Title: Galphai3 (G protein alpha subunit), Gallus gallus

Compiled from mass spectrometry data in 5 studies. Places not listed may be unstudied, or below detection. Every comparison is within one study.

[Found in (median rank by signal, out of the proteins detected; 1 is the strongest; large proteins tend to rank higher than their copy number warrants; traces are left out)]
- brain; rank 500 of 6300 (1 study)
- liver; rank 1800 of 5300 (1 study)
- DT40 cells; rank 2700 of 6100 (1 study)

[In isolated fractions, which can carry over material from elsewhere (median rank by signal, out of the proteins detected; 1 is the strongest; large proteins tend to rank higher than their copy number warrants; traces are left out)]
- pectoralis major muscle, sarcoplasmic reticulum; rank 390 of 1700 (1 study)

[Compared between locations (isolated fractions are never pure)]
- Gallus gallus embryo cells; migrasomes (collagen) vs cell body: 3-fold higher (n=3)
- Gallus gallus embryo cells; migrasomes (trypsin) vs cell body: 2.5-fold higher (n=2)